## TPD52 Tumor protein D52 in Chlorocebus sabaeus

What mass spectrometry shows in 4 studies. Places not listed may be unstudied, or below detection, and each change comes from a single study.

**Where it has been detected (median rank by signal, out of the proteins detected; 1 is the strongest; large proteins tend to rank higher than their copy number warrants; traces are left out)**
• COS-7 cells | #1400 of 7900 (1 study)
• Vero E6 cells (Chlorocebus sabaeus with Severe acute respiratory syndrome coronavirus 2) | #1600 of 4400 (3 studies, 840 to 2200)
• Vero E6 cells | #1800 of 5100 (2 studies, 820 to 2700)